Elongation factor Ts, mitochondrial (TSFM), Macaca fascicularis

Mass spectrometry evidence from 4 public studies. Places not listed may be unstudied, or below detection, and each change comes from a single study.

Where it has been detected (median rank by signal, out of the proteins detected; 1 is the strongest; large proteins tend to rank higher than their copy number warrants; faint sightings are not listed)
sperm; no. 940 of 1500 (1 study)
spinal cord; no. 2000 of 5200 (1 study)
cerebral cortex; no. 2100 of 5300 (1 study)
liver; no. 2600 of 4300 (1 study)

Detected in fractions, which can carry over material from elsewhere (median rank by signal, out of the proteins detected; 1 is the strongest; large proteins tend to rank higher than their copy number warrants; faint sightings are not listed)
cerebral cortex, synaptosomes; no. 600 of 7900 (1 study)